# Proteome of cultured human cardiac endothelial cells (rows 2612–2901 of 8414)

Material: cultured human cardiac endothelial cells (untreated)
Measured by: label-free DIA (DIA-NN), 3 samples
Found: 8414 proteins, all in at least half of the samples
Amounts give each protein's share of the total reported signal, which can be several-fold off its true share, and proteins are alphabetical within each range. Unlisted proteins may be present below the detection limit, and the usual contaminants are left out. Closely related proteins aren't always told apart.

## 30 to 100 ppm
ABCF3 (ATP-binding cassette sub-family F member 3)
ABHD12 (Lysophosphatidylserine lipase ABHD12)
ACOX1 (Peroxisomal acyl-coenzyme A oxidase 1)
ACTR10 (Actin-related protein 10)
ACYP1 (Acylphosphatase-1)
AGA (N(4)-(beta-N-acetylglucosaminyl)-L-asparaginase)
ALAD (Delta-aminolevulinic acid dehydratase)
ALCAM (CD166 antigen)
ANGPT2 (Angiopoietin-2)
ARAP3 (Arf-GAP with Rho-GAP domain, ANK repeat and PH domain-containing protein 3)
ARFGAP1 (ADP-ribosylation factor GTPase-activating protein 1)
ARHGEF17 (Rho guanine nucleotide exchange factor 17)
ARIH1 (E3 ubiquitin-protein ligase ARIH1)
ARL6IP6 (ADP-ribosylation factor-like protein 6-interacting protein 6)
ASCC2 (Activating signal cointegrator 1 complex subunit 2)
ATAD1 (Outer mitochondrial transmembrane helix translocase)
ATP13A1 (Endoplasmic reticulum transmembrane helix translocase)
ATP2B1 (Plasma membrane calcium-transporting ATPase 1)
ATP6V1D (V-type proton ATPase subunit D)
BABAM2 (BRISC and BRCA1-A complex member 2)
BCAP29 (B-cell receptor-associated protein 29)
BCL10 (B-cell lymphoma/leukemia 10)
BET1 (BET1 homolog)
BET1L (BET1-like protein)
BMS1 (Ribosome biogenesis protein BMS1 homolog)
BPNT2 (Golgi-resident adenosine 3',5'-bisphosphate 3'-phosphatase)
C8orf82 (UPF0598 protein C8orf82)
CACNA2D1 (Voltage-dependent calcium channel subunit alpha-2/delta-1)
CALCRL (Calcitonin gene-related peptide type 1 receptor)
CARD19 (Caspase recruitment domain-containing protein 19)
CASP4 (Caspase-4)
CBL (E3 ubiquitin-protein ligase CBL)
CD46 (Membrane cofactor protein)
CDC42EP1 (Cdc42 effector protein 1)
CDK11B/CDK11A (Cyclin-dependent kinase 11B)
CEMIP2 (Cell surface hyaluronidase CEMIP2)
CHMP6 (Charged multivesicular body protein 6)
CIAO1 (Probable cytosolic iron-sulfur protein assembly protein CIAO1)
CNBP (CCHC-type zinc finger nucleic acid binding protein)
CNOT3 (CCR4-NOT transcription complex subunit 3)
CNTNAP3B/CNTNAP3 (Contactin-associated protein-like 3B)
COA4 (Cytochrome c oxidase assembly factor 4 homolog, mitochondrial)
COPG2 (Coatomer subunit gamma-2)
COPS7B (COP9 signalosome complex subunit 7b)
CPSF2 (Cleavage and polyadenylation specificity factor subunit 2)
CPSF3 (Cleavage and polyadenylation specificity factor subunit 3)
CRELD1 (Protein disulfide isomerase CRELD1)
CSNK1G2/CSNK1G1/CSNK1G3 (Casein kinase I isoform gamma-2)
CTBP1 (C-terminal-binding protein 1)
CUL5 (Cullin-5)
DARS2 (Aspartate--tRNA ligase, mitochondrial)
DCHS1 (Protocadherin-16)
DDRGK1 (DDRGK domain-containing protein 1)
DDX18 (ATP-dependent RNA helicase DDX18)
DDX27 (Probable ATP-dependent RNA helicase DDX27)
DDX54 (ATP-dependent RNA helicase DDX54)
DENND10 (DENN domain-containing protein 10)
DERPC (Decreased expression in renal and prostate cancer protein)
DHRS1 (Dehydrogenase/reductase SDR family member 1)
DKK3 (Dickkopf-related protein 3)
DNAH9 (Dynein axonemal heavy chain 9)
DNAJC9 (DnaJ homolog subfamily C member 9)
DNASE1L1 (Deoxyribonuclease-1-like 1)
DOHH (Deoxyhypusine hydroxylase)
DPY30 (Protein dpy-30 homolog)
DRG2 (Developmentally-regulated GTP-binding protein 2)
ECD (Protein ecdysoneless homolog)
EIF2B2 (Translation initiation factor eIF2B subunit beta)
EIF4E2 (Eukaryotic translation initiation factor 4E type 2)
ELMO2 (Engulfment and cell motility protein 2)
EMC4 (ER membrane protein complex subunit 4)
EMC6 (ER membrane protein complex subunit 6)
EML3 (Echinoderm microtubule-associated protein-like 3)
EML4 (Echinoderm microtubule-associated protein-like 4)
ENOSF1 (Mitochondrial enolase superfamily member 1)
EOGT (EGF domain-specific O-linked N-acetylglucosamine transferase)
EPHB4 (Ephrin type-B receptor 4)
ERC1 (ELKS/Rab6-interacting/CAST family member 1)
EXOC1 (Exocyst complex component 1)
FAM136A (Protein FAM136A)
FAM50A (Protein FAM50A)
FKBP7 (Peptidyl-prolyl cis-trans isomerase FKBP7)
FMNL2 (Formin-like protein 2)
FOCAD (Focadhesin)
FUNDC2 (FUN14 domain-containing protein 2)
GABARAPL2 (Gamma-aminobutyric acid receptor-associated protein-like 2)
GAK (Cyclin-G-associated kinase)
GIGYF2 (GRB10-interacting GYF protein 2)
GMPR (GMP reductase 1)
GNB4 (Guanine nucleotide-binding protein subunit beta-4)
GNPDA2 (Glucosamine-6-phosphate deaminase 2)
GOLGA3 (Golgin subfamily A member 3)
GOLIM4 (Golgi integral membrane protein 4)
GOLPH3L (Golgi phosphoprotein 3-like)
GOSR1 (Golgi SNAP receptor complex member 1)
GOSR2 (Golgi SNAP receptor complex member 2)
GSTT1 (Glutathione S-transferase theta-1)
GSTT2/GSTT2B (Glutathione S-transferase theta-2)
GUK1 (Guanylate kinase)
HDGFL3 (Hepatoma-derived growth factor-related protein 3)
HNRNPLL (Heterogeneous nuclear ribonucleoprotein L-like)
HOOK3 (Protein Hook homolog 3)
HSPA13 (Heat shock 70 kDa protein 13)
IFT27 (Intraflagellar transport protein 27 homolog)
IK (Protein Red)
ILKAP (Integrin-linked kinase-associated serine/threonine phosphatase 2C)
INTS1 (Integrator complex subunit 1)
ITGB5 (Integrin beta-5)
ITPRID2 (Protein ITPRID2)
IWS1 (Protein IWS1 homolog)
KGD4 (Alpha-ketoglutarate dehydrogenase component 4)
KIF13B (Kinesin-like protein KIF13B)
LAMA5 (Laminin subunit alpha-5)
LAMB2 (Laminin subunit beta-2)
LCMT1 (Leucine carboxyl methyltransferase 1)
LIN7C (Protein lin-7 homolog C)
LMF2 (Lipase maturation factor 2)
LOX (Protein-lysine 6-oxidase)
LPCAT1 (Lysophosphatidylcholine acyltransferase 1)
LRCH1 (Leucine-rich repeat and calponin homology domain-containing protein 1)
LRRC32 (Transforming growth factor beta activator LRRC32)
LTBP1 (Latent-transforming growth factor beta-binding protein 1)
LYN (Tyrosine-protein kinase Lyn)
LYPLAL1 (Lysophospholipase-like protein 1)
MACROD1 (ADP-ribose glycohydrolase MACROD1)
MAN2A1 (Alpha-mannosidase 2)
MAP1A (Microtubule-associated protein 1A)
MAP2K3 (Dual specificity mitogen-activated protein kinase kinase 3)
MAPK14 (Mitogen-activated protein kinase 14)
MAPRE2 (Microtubule-associated protein RP/EB family member 2)
MRPL1 (Large ribosomal subunit protein uL1m)
MRPL13 (Large ribosomal subunit protein uL13m)
MRPL23 (Large ribosomal subunit protein uL23m)
MRPL53 (Large ribosomal subunit protein mL53)
MRPL55 (Large ribosomal subunit protein mL55)
MRPL58 (Large ribosomal subunit protein mL62)
MRPS2 (Small ribosomal subunit protein uS2m)
MRPS22 (Small ribosomal subunit protein mS22)
MRPS25 (Small ribosomal subunit protein mS25)
MRPS28 (Small ribosomal subunit protein bS1m)
MRPS6 (Small ribosomal subunit protein bS6m)
MRPS7 (Small ribosomal subunit protein uS7m)
MTCH1 (Mitochondrial carrier homolog 1)
MTR (Methionine synthase)
MTREX (Exosome RNA helicase MTR4)
MYLK (Myosin light chain kinase, smooth muscle)
MYO1E (Unconventional myosin-Ie)
NAA50 (N-alpha-acetyltransferase 50)
NBAS (NBAS subunit of NRZ tethering complex)
NCBP2 (Nuclear cap-binding protein subunit 2)
NDC80 (Kinetochore protein NDC80 homolog)
NDUFA11 (NADH dehydrogenase [ubiquinone] 1 alpha subcomplex subunit 11)
NDUFS4 (NADH dehydrogenase [ubiquinone] iron-sulfur protein 4, mitochondrial)
NEK9 (Serine/threonine-protein kinase Nek9)
NENF (Neudesin)
NHERF1 (Na(+)/H(+) exchange regulatory cofactor NHE-RF1)
NHLRC2 (NHL repeat-containing protein 2)
NHSL2 (NHS-like protein 2)
NOL10 (Nucleolar protein 10)
NOSIP (Nitric oxide synthase-interacting protein)
NUDT16 (U8 snoRNA-decapping enzyme)
NUP188 (Nucleoporin NUP188)
OGFR (Opioid growth factor receptor)
OPA1 (Dynamin-like GTPase OPA1, mitochondrial)
OSBPL9 (Oxysterol-binding protein-related protein 9)
PACS1 (Phosphofurin acidic cluster sorting protein 1)
PCCB (Propionyl-CoA carboxylase beta chain, mitochondrial)
PCID2 (PCI domain-containing protein 2)
PCYT2 (Ethanolamine-phosphate cytidylyltransferase)
PDE12 (2',5'-phosphodiesterase 12)
PGGT1B (Geranylgeranyl transferase type-1 subunit beta)
PGPEP1 (Pyroglutamyl-peptidase 1)
PIGS (GPI-anchor transamidase component PIGS)
PIGT (GPI-anchor transamidase component PIGT)
PLAUR (Urokinase plasminogen activator surface receptor)
PLEKHO2 (Pleckstrin homology domain-containing family O member 2)
PLXNA2 (Plexin-A2)
PNPLA6 (Patatin-like phospholipase domain-containing protein 6)
POLR2I (DNA-directed RNA polymerase II subunit RPB9)
POLR2L (DNA-directed RNA polymerases I, II, and III subunit RPABC5)
PPL (Periplakin)
PPP2R5E (Serine/threonine-protein phosphatase 2A 56 kDa regulatory subunit epsilon isoform)
PRKCA (Protein kinase C alpha type)
PRKCH (Protein kinase C eta type)
PRPF4 (U4/U6 small nuclear ribonucleoprotein Prp4)
PTDSS2 (Phosphatidylserine synthase 2)
PTGES2 (Prostaglandin E synthase 2)
PTPN23 (Tyrosine-protein phosphatase non-receptor type 23)
PTX3 (Pentraxin-related protein PTX3)
PUDP (Pseudouridine-5'-phosphatase)
PURB (Transcriptional regulator protein Pur-beta)
PWP1 (Periodic tryptophan protein 1 homolog)
QTRT1 (Queuine tRNA-ribosyltransferase catalytic subunit 1)
RAB3GAP1 (Rab3 GTPase-activating protein catalytic subunit)
RAD50 (DNA repair protein RAD50)
RAPH1 (Ras-associated and pleckstrin homology domains-containing protein 1)
RAVER1 (Ribonucleoprotein PTB-binding 1)
RBMS2 (RNA-binding motif, single-stranded-interacting protein 2)
RBP1 (Retinol-binding protein 1)
RFTN1 (Raftlin)
RNF181 (E3 ubiquitin-protein ligase RNF181)
RNMT (mRNA cap guanine-N(7) methyltransferase)
ROCK2 (Rho-associated protein kinase 2)
ROMO1 (Reactive oxygen species modulator 1)
RRAGA (Ras-related GTP-binding protein A)
RRM2B (Ribonucleoside-diphosphate reductase subunit M2 B)
RRP1 (Ribosomal RNA processing protein 1 homolog A)
RRS1 (Ribosome biogenesis regulatory protein homolog)
S1PR1 (Sphingosine 1-phosphate receptor 1)
SAFB2 (Scaffold attachment factor B2)
SAMHD1 (Deoxynucleoside triphosphate triphosphohydrolase SAMHD1)
SART1 (U4/U6.U5 tri-snRNP-associated protein 1)
SCLY (Selenocysteine lyase)
SCYL1 (N-terminal kinase-like protein)
SDF2L1 (Stromal cell-derived factor 2-like protein 1)
SEC14L2 (SEC14-like protein 2)
SEL1L (Protein sel-1 homolog 1)
SELENOH (Selenoprotein H)
SELENON (Selenoprotein N)
SEMA6B (Semaphorin-6B)
SF3B4 (Splicing factor 3B subunit 4)
SH3BGRL2 (SH3 domain-binding glutamic acid-rich-like protein 2)
SHROOM4 (Protein Shroom4)
SLC12A2 (Solute carrier family 12 member 2)
SLC25A10 (Mitochondrial dicarboxylate carrier)
SLC25A4 (ADP/ATP translocase 1)
SLC27A4 (Long-chain fatty acid transport protein 4)
SLC33A1 (Acetyl-coenzyme A transporter 1)
SLC35B2 (Adenosine 3'-phospho 5'-phosphosulfate transporter 1)
SMAD1/SMAD5 (Mothers against decapentaplegic homolog 1)
SNAP29 (Synaptosomal-associated protein 29)
SNX27 (Sorting nexin-27)
SPAG9 (C-Jun-amino-terminal kinase-interacting protein 4)
SPECC1L (Cytospin-A)
SSH1 (Protein phosphatase Slingshot homolog 1)
STAM (Signal transducing adapter molecule 1)
STAT5A/STAT5B (Signal transducer and activator of transcription 5A)
STC1 (Stanniocalcin-1)
STK10 (Serine/threonine-protein kinase 10)
STUB1 (E3 ubiquitin-protein ligase CHIP)
STX4 (Syntaxin-4)
STX5 (Syntaxin-5)
STXBP1 (Syntaxin-binding protein 1)
STXBP2 (Syntaxin-binding protein 2)
SUOX (Sulfite oxidase, mitochondrial)
SUPT4H1 (Transcription elongation factor SPT4)
SYNE3 (Nesprin-3)
TAOK3 (Serine/threonine-protein kinase TAO3)
TCEA1 (Transcription elongation factor A protein 1)
THEM6 (Protein THEM6)
TKFC (Triokinase/FMN cyclase)
TMEM214 (Transmembrane protein 214)
TMEM87A (Transmembrane protein 87A)
TOP2B (DNA topoisomerase 2-beta)
TP53RK (EKC/KEOPS complex subunit TP53RK)
TPRKB (EKC/KEOPS complex subunit TPRKB)
TRAPPC2L (Trafficking protein particle complex subunit 2-like protein)
TRAPPC5 (Trafficking protein particle complex subunit 5)
TRIM16 (Tripartite motif-containing protein 16)
TRIM21 (E3 ubiquitin-protein ligase TRIM21)
TRMT10C (tRNA methyltransferase 10 homolog C)
TSC22D4 (TSC22 domain family protein 4)
TSPAN9 (Tetraspanin-9)
TSSC4 (U5 small nuclear ribonucleoprotein TSSC4)
U2SURP (U2 snRNP-associated SURP motif-containing protein)
UACA (Uveal autoantigen with coiled-coil domains and ankyrin repeats)
UBE2A (Ubiquitin-conjugating enzyme E2 A)
UBE2L6 (Ubiquitin/ISG15-conjugating enzyme E2 L6)
UBE4A (Ubiquitin conjugation factor E4 A)
UBXN4 (UBX domain-containing protein 4)
UCKL1 (Uridine-cytidine kinase-like 1)
UHRF2 (E3 ubiquitin-protein ligase UHRF2)
UPF2 (Regulator of nonsense transcripts 2)
UPP1 (Uridine phosphorylase 1)
VMP1 (Vacuole membrane protein 1)
VPS28 (Vacuolar protein sorting-associated protein 28 homolog)
VPS33A (Vacuolar protein sorting-associated protein 33A)
VPS37A (Vacuolar protein sorting-associated protein 37A)
VRK1 (Serine/threonine-protein kinase VRK1)
WASH6P (WAS protein family homolog 6)
WASHC5 (WASH complex subunit 5)
WASL (Actin nucleation-promoting factor WASL)
WBP11 (WW domain-binding protein 11)
WDFY1 (WD repeat and FYVE domain-containing protein 1)
WDR5 (WD repeat-containing protein 5)
XRCC1 (DNA repair protein XRCC1)
YIF1A (Protein YIF1A)
YIF1B (Protein YIF1B)
YLPM1 (YLP motif-containing protein 1)
YTHDF2 (YTH domain-containing family protein 2)